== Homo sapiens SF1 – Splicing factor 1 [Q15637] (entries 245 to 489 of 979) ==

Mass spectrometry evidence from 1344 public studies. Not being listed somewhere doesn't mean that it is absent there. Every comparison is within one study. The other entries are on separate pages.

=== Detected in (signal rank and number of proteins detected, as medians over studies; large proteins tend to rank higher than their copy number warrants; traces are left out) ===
- RPE1 cells	no. 740 of 3800 (4 studies, 670 to 2100)
- iPSC-derived neural cells	no. 1100 of 8300 (1 study)
- kidney organoids	no. 740 of 3800 (2 studies, 730 to 750)
- CD4+ T cells	no. 620 of 2700 (5 studies, 160 to 730)
- LNCaP AI cells	no. 980 of 6700 (1 study)
- brain organoids (Homo sapiens with Oropouche virus)	no. 870 of 5200 (1 study)
- THP-1 cells	no. 800 of 4400 (19 studies, middle half 630 to 1100)
- SCC61 cells	no. 700 of 3300 (1 study)
- HSB-2 cells	no. 700 of 3300 (1 study)
- SK-MEL-239 cells	no. 830 of 4700 (1 study)
- T cells	no. 740 of 3700 (7 studies, 660 to 1200)
- tumor pericytes	no. 910 of 5600 (1 study)
- cerebral organoids	no. 900 of 5400 (9 studies, middle half 590 to 1200)
- iPS cells	no. 710 of 3400 (5 studies, 650 to 1000)
- liver endothelial cells	no. 1100 of 8400 (1 study)
- cholangiocytes	no. 1100 of 7500 (1 study)
- T24 cells	no. 810 of 4400 (4 studies, 540 to 900)
- A549 cells (Homo sapiens with Severe acute respiratory syndrome coronavirus 2)	no. 780 of 4100 (4 studies, 580 to 2100)
- activated CD4+ T cells	no. 720 of 3400 (1 study)
- frontal lobe	no. 670 of 3000 (1 study)
- lymphoma cell lines	no. 1200 of 9100 (1 study)
- mature monocyte-derived dendritic cells	no. 760 of 3800 (1 study)
- HLE-B3 cells	no. 850 of 4600 (1 study)
- U2OS cells	no. 870 of 4800 (20 studies, middle half 630 to 1300)
- NB1 cells	no. 1100 of 8300 (2 studies, 910 to 1400)
- SK-BR-3 cells	no. 940 of 5600 (3 studies, 470 to 1200)
- MEG-01 cells	no. 1100 of 7300 (2 studies, 850 to 1300)
- SW480 and SW620 cells	no. 760 of 3700 (1 study)
- cardiac endothelial cells	no. 1200 of 8400 (1 study)
- MDA-MB-468 cells	no. 940 of 5600 (5 studies, 790 to 1400)
- HMEC-1 cells	no. 730 of 3300 (1 study)
- LNCaP-abl cells	no. 550 of 1900 (1 study)
- RH36 cells	no. 820 of 4300 (1 study)
- MM6 cells	no. 970 of 5900 (1 study)
- LNCaP cells	no. 980 of 6000 (7 studies, 330 to 1400)
- Huh7 cells (Homo sapiens with Severe acute respiratory syndrome coronavirus 2)	no. 970 of 5900 (2 studies, 800 to 1200)
- 2102Ep cells	no. 720 of 3200 (1 study)
- astrocytes (Homo sapiens with Human immunodeficiency virus 1 with Severe acute respiratory syndrome coronavirus 2)	no. 950 of 5600 (1 study)
- WM-266-4 cells	no. 630 of 2500 (1 study)
- KG-1 cells	no. 990 of 6000 (1 study)
- hTERT RPE-1 cells	no. 1100 of 7100 (3 studies, 740 to 1700)
- SKOV3-IP1 cells	no. 1000 of 6300 (1 study)
- H4 cells	no. 910 of 5100 (1 study)
- testis	no. 800 of 3900 (2 studies, 640 to 950)
- UPMD2 cells	no. 720 of 3200 (1 study)
- T47D cells	no. 840 of 4300 (8 studies, middle half 680 to 930)
- PEO1 cells	no. 1000 of 6300 (1 study)
- NCI-H660 cells	no. 1200 of 9500 (1 study)
- bone marrow mesenchymal stem cells	no. 960 of 5500 (2 studies, 760 to 1100)
- HCC1937 cells	no. 820 of 4100 (1 study)
- aortic smooth muscle cells	no. 940 of 5300 (1 study)
- AsPC-1 cells	no. 820 of 4000 (3 studies, 750 to 1300)
- SW1463 cells	no. 1200 of 8600 (1 study)
- HK-2 cells (Homo sapiens with Severe acute respiratory syndrome coronavirus 2)	no. 850 of 4300 (1 study)
- patient-derived glioblastoma cells	no. 830 of 4100 (1 study)
- HaCaT cells	no. 740 of 3200 (8 studies, middle half 610 to 1100)
- MDA-MB-231 cells	no. 840 of 4100 (40 studies, middle half 640 to 1100)
- A1847 cells	no. 860 of 4400 (1 study)
- Huh7 cells (Homo sapiens with Zika virus)	no. 560 of 1800 (1 study)
- BPH1 cells	no. 520 of 1600 (1 study)
- HCC827 cells	no. 880 of 4500 (2 studies, 360 to 1400)
- SKM-1 cells	no. 1000 of 6000 (1 study)
- lymphoblastoid cells	no. 790 of 3600 (2 studies, 720 to 870)
- Panc 10.05 cells	no. 970 of 5500 (1 study)
- KARPAS-45 cells	no. 760 of 3400 (1 study)
- iPSC-derived neural stem cells (Homo sapiens with Zika virus)	no. 510 of 1500 (1 study)
- HUVEC	no. 1000 of 6000 (7 studies, 260 to 1600)
- MOLT-16 cells	no. 770 of 3400 (1 study)
- HSMM-C3 cells	no. 850 of 4100 (1 study)
- PLB-985 cells	no. 1000 of 5900 (1 study)
- SD-1 cells	no. 1000 of 5700 (1 study)
- olfactory neuroepithelial cells	no. 720 of 2900 (1 study)
- BLM cells	no. 1200 of 7700 (1 study)
- SW1990 cells	no. 1100 of 7000 (1 study)
- OV231 cells	no. 1100 of 7200 (1 study)
- UT-7 cells	no. 1000 of 5900 (1 study)
- A549 cells (Homo sapiens with Influenza A virus)	no. 1100 of 7100 (4 studies, 820 to 1300)
- ABC-1 cells	no. 780 of 3300 (1 study)
- PeTa cells	no. 820 of 3700 (1 study)
- blood outgrowth endothelial cells	no. 1200 of 8300 (1 study)
- ML-2 cells	no. 1000 of 5800 (1 study)
- SK-MEL-147 cells	no. 1200 of 8000 (1 study)
- H1688 cells	no. 630 of 2200 (1 study)
- skin tumor	no. 1100 of 6500 (1 study)
- bone marrow plasma cells	no. 960 of 4900 (2 studies, 930 to 980)
- NB4 cells	no. 960 of 4900 (2 studies, 830 to 1100)
- DU145 cells	no. 1100 of 6200 (2 studies, 970 to 1200)
- tumor	no. 1100 of 6200 (1 study)
- MKL-1 cells (Homo sapiens with Merkel cell polyomavirus)	no. 860 of 3900 (1 study)
- LPS141 cells	no. 1100 of 6600 (1 study)
- umbilical vein endothelial cells	no. 880 of 4100 (6 studies, 660 to 1000)
- KURAMOCHI cells	no. 980 of 5100 (1 study)
- pluripotent stem cell-derived neurons	no. 870 of 4100 (1 study)
- pancreatic duct-like organoids	no. 990 of 5200 (2 studies, 850 to 1100)
- cardiac organoids	no. 1000 of 5200 (2 studies, 930 to 1100)
- SeAx cells	no. 810 of 3500 (1 study)
- CaOV3 cells	no. 980 of 5000 (1 study)
- SUP-T1 cells	no. 720 of 2700 (2 studies)
- oral squamous cell carcinoma	no. 930 of 4600 (1 study)
- COR-L24 cells	no. 1300 of 8500 (1 study)
- OVSAHO cells	no. 980 of 5000 (1 study)
- CD8+ T cells	no. 670 of 2400 (4 studies, 520 to 770)
- glioblastoma cells	no. 980 of 5000 (6 studies, 630 to 1300)
- MOLM-13 cells	no. 1100 of 5800 (3 studies, 900 to 1300)
- 22Rv1 cells	no. 990 of 5100 (9 studies, middle half 480 to 1100)
- mobilized peripheral blood CD34+ cells	no. 1300 of 8300 (1 study)
- H460 cells	no. 960 of 4800 (2 studies, 380 to 1500)
- iPSC-derived podocytes	no. 810 of 3400 (1 study)
- SNU-C5 cells (Homo sapiens with Escherichia coli)	no. 1300 of 9100 (1 study)
- PC-3 cells	no. 1100 of 5800 (10 studies, middle half 750 to 1500)
- intestinal organoid monolayers (Homo sapiens with microbial community)	no. 1100 of 6300 (1 study)
- K029A cells	no. 1100 of 6600 (1 study)
- WPMY-1 cells	no. 780 of 3100 (1 study)
- NCI-H1650 cells	no. 810 of 3300 (1 study)
- HFFF-TERT fibroblasts	no. 1200 of 6900 (2 studies)
- OV81.2 cells	no. 1200 of 7200 (1 study)
- SK-N-SH cells (Homo sapiens with Severe acute respiratory syndrome coronavirus 2)	no. 960 of 4600 (1 study)
- aortic endothelial cells	no. 1100 of 6100 (2 studies, 1000 to 1200)
- UM-UC-3 cells	no. 910 of 4100 (2 studies, 820 to 1000)
- Caco-2 cells (Homo sapiens with Severe acute respiratory syndrome coronavirus 2)	no. 1000 of 5100 (4 studies, 940 to 1200)
- GP2d cells	no. 1100 of 6200 (1 study)
- PEER cells	no. 830 of 3400 (1 study)
- MCF10A cells	no. 960 of 4500 (10 studies, middle half 900 to 1200)
- pericytes	no. 1200 of 6500 (1 study)
- leukemic stem/progenitor cells	no. 1300 of 7800 (1 study)
- Huh7 cells (Homo sapiens with Poliovirus)	no. 600 of 1800 (1 study)
- Kasumi-1 cells	no. 960 of 4500 (3 studies, 760 to 3100)
- HFFF-TERT fibroblasts (Homo sapiens with Vaccinia virus)	no. 1200 of 6900 (2 studies)
- SCaBER cells	no. 1100 of 5400 (1 study)
- SNU-C5 cells	no. 1300 of 8000 (1 study)
- outer foreskin	no. 350 of 600 (1 study)
- lentoid bodies	no. 1300 of 8700 (1 study)
- monocytes	no. 780 of 2900 (4 studies, 420 to 1400)
- GSC456 glioblastoma stem cells	no. 1200 of 7000 (1 study)
- 451Lu cells	no. 910 of 4000 (1 study)
- THP-1 cells (Homo sapiens with Mycobacterium marinum)	no. 800 of 3100 (1 study)
- WM239A cells	no. 1200 of 7200 (1 study)
- MCF-7 cells	no. 980 of 4600 (33 studies, middle half 630 to 1200)
- jejunal enteroids	no. 1200 of 6700 (1 study)
- BT-549 cells	no. 1100 of 5900 (4 studies, 630 to 2600)
- peripheral blood mononuclear cells	no. 1100 of 5900 (5 studies, 580 to 2200)
- KMS-34 cells	no. 1000 of 4700 (1 study)
- iPSC-derived cardiomyocytes	no. 990 of 4600 (8 studies, middle half 570 to 1200)
- HPAC cells	no. 720 of 2400 (3 studies, 220 to 810)
- monocyte-derived mature dendritic cells	no. 910 of 3900 (1 study)
- ME-1 cells	no. 1100 of 5800 (1 study)
- U937 cells	no. 1100 of 5800 (5 studies, 920 to 1300)
- B cells	no. 790 of 2900 (3 studies, 660 to 1200)
- keratinocytes	no. 940 of 4100 (6 studies, 640 to 1000)
- LS174T cells	no. 1000 of 4700 (2 studies, 680 to 1400)
- MEL202 R625G-DEG cells	no. 1300 of 7900 (1 study)
- hCMEC/D3 cells	no. 1100 of 5500 (2 studies, 540 to 1700)
- RKO cells	no. 1100 of 5200 (9 studies, middle half 670 to 1500)
- bone marrow stromal stem cells	no. 900 of 3700 (1 study)
- T2 cells	no. 1000 of 4700 (1 study)
- NCI-H1568 cells	no. 1300 of 7200 (1 study)
- H226 cells	no. 840 of 3100 (1 study)
- PL-21 cells	no. 1100 of 5700 (1 study)
- Caco-2 cells	no. 1000 of 4500 (7 studies, 540 to 2300)
- Capan-2 cells	no. 740 of 2400 (3 studies, 650 to 1100)
- enteroids	no. 1200 of 6300 (1 study)
- SK-MEL-2 cells	no. 1200 of 6600 (1 study)
- cervical squamous cell carcinoma cells	no. 1200 of 6300 (1 study)
- iPSC-derived astrocytes	no. 1200 of 6800 (4 studies, 810 to 2300)
- WaGa cells (Homo sapiens with Merkel cell polyomavirus)	no. 970 of 4200 (1 study)
- ACH-3P cells	no. 770 of 2600 (1 study)
- telencephalic organoids	no. 1200 of 5900 (1 study)
- trophoblast stem cells	no. 1100 of 5200 (2 studies, 920 to 1300)
- osteoblasts	no. 1300 of 7100 (1 study)
- LUHMES cells	no. 1000 of 4700 (2 studies, 870 to 1200)
- astrocytes (Homo sapiens with Severe acute respiratory syndrome coronavirus 2)	no. 1100 of 5600 (1 study)
- N/TERT keratinocytes	no. 1000 of 4700 (1 study)
- colon organoids	no. 890 of 3300 (3 studies, 840 to 1000)
- A549 cells (Homo sapiens with Influenza B virus)	no. 1100 of 5300 (1 study)
- intestine	no. 720 of 2200 (1 study)
- NCM460 cells	no. 570 of 1300 (1 study)
- iPSC-derived neuronal cells	no. 1300 of 7600 (1 study)
- SUIT-2 cells	no. 740 of 2300 (2 studies, 700 to 780)
- limbal epithelial stem cells	no. 990 of 4100 (1 study)
- U251 cells	no. 1100 of 5400 (3 studies, 1100 to 1300)
- MDA-MB-415 cells	no. 1000 of 4000 (1 study)
- CuFi-5 cells	no. 950 of 3700 (1 study)
- C3A cells	no. 920 of 3400 (1 study)
- HepG2 cells	no. 1200 of 5800 (21 studies, middle half 790 to 1500)
- amniotic fluid cells	no. 820 of 2700 (1 study)
- SNU-387 cells	no. 1300 of 6300 (2 studies, 740 to 1800)
- colon submucosa/wall	no. 870 of 3000 (1 study)
- HepAD38 cells	no. 1100 of 4400 (1 study)
- fibroblasts (Homo sapiens with Murine respirovirus)	no. 1400 of 7300 (1 study)
- intestinal epithelial cell monolayers	no. 1200 of 5500 (1 study)
- ACHN cells	no. 940 of 3400 (1 study)
- HPNE cells	no. 1100 of 4900 (1 study)
- intermediate monocytes	no. 1000 of 4100 (1 study)
- inner foreskin	no. 390 of 580 (1 study)
- epidermal keratinocytes	no. 870 of 2900 (3 studies, 860 to 1700)
- A-498 cells	no. 1200 of 5300 (2 studies)
- HCA2 fibroblasts	no. 720 of 2000 (1 study)
- EA.hy926 cells	no. 1400 of 7900 (2 studies, 1200 to 1600)
- 786-O cells	no. 710 of 1900 (2 studies, 420 to 1000)
- melanoma	no. 1400 of 7300 (3 studies, 790 to 2000)
- HT-1080 cells	no. 1200 of 5000 (5 studies, 360 to 1400)
- HFF-1 cells (Homo sapiens with Human betaherpesvirus 5)	no. 1200 of 5100 (1 study)
- epidermis	no. 840 of 2600 (1 study)
- CD4+CCR6+ T cells	no. 1200 of 5000 (1 study)
- trophectoderm stem cells	no. 900 of 3000 (1 study)
- tear fluid	no. 910 of 3100 (2 studies, 580 to 1200)
- KM12 cells	no. 1200 of 5500 (2 studies, 670 to 1800)
- HPAF-II cells	no. 1000 of 3800 (2 studies, 900 to 1100)
- UPMM3 cells	no. 930 of 3200 (1 study)
- H292 cells	no. 670 of 1700 (1 study)
- U-87 MG cells	no. 1400 of 7400 (3 studies, 890 to 1500)
- VM-Cub-1 cells	no. 810 of 2400 (1 study)
- Hs 578T cells	no. 1200 of 5600 (2 studies, 620 to 1900)
- LN-229 cells	no. 880 of 2900 (1 study)
- liver metastasis	no. 1400 of 7000 (1 study)
- SK-HEP-1 cells	no. 1000 of 3600 (1 study)
- SU-DIPGXIII cells	no. 850 of 2600 (1 study)
- dermal lymphatic endothelial cells	no. 1100 of 4600 (1 study)
- N/TERT-1 keratinocytes	no. 1400 of 6900 (1 study)
- HEL cells	no. 1200 of 5500 (1 study)
- RMG-1 cells	no. 840 of 2500 (1 study)
- coronary artery endothelial cells	no. 1000 of 3900 (4 studies, 520 to 1400)
- NCI-H2030 cells	no. 1300 of 5600 (2 studies, 1100 to 1400)
- HFFF-TERT fibroblasts (Homo sapiens with Human betaherpesvirus 5)	no. 1400 of 7000 (2 studies)
- epidermis of skin equivalent	no. 1000 of 3700 (1 study)
- ChiPS4 cells	no. 1000 of 3900 (1 study)
- fibroblasts (Homo sapiens with human cytomegalovirus)	no. 1400 of 6600 (1 study)
- pancreatic islets	no. 1200 of 4700 (3 studies, 710 to 1800)
- stem cell-derived islets	no. 1200 of 4700 (1 study)
- nasal epithelium ALI culture	no. 1100 of 4300 (1 study)
- Ishikawa cells	no. 1200 of 5400 (2 studies, 1200 to 1300)
- cortical neurons	no. 790 of 2200 (1 study)
- HGEK-16 gingival keratinocytes	no. 940 of 3100 (1 study)
- ARPE-19 cells	no. 1400 of 6600 (2 studies, 1100 to 1600)
- HCCLM3 cells	no. 1300 of 5800 (1 study)
- RPTEC/TERT1 cells	no. 980 of 3300 (2 studies, 980 to 990)
- PL45 cells	no. 850 of 2500 (1 study)
- brain microvascular endothelial cells	no. 1200 of 4900 (5 studies, 890 to 1800)
- pancreatic stroma	no. 1300 of 5300 (1 study)
- brainstem organoids	no. 940 of 3000 (1 study)
- H1792 cells	no. 920 of 2900 (1 study)
- Patu-T cells	no. 900 of 2800 (1 study)
- iPSC-derived cortical neurons	no. 1300 of 5500 (2 studies, 630 to 1900)
- air-liquid interface bronchial epithelial cultures (Homo sapiens with Rhinovirus C)	no. 760 of 1900 (1 study)
- HPDE cells	no. 880 of 2500 (1 study)